== PF3D7_0306700 – ER membrane protein complex subunit 5, putative, Plasmodium falciparum ==

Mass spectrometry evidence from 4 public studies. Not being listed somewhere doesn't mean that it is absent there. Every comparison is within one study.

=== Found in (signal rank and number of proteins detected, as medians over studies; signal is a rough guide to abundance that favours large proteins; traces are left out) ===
- gametocytes: #1500 of 4300 (1 study)
- asexual blood stage (Plasmodium falciparum with Homo sapiens): #2800 of 5900 (1 study)
- cultured cells: #2500 of 3800 (2 studies, 2100 to 2900)

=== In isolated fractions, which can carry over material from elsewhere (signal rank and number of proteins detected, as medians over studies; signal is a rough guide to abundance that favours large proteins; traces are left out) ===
- gametocytes, 45-60% sucrose fraction: #480 of 1700 (1 study)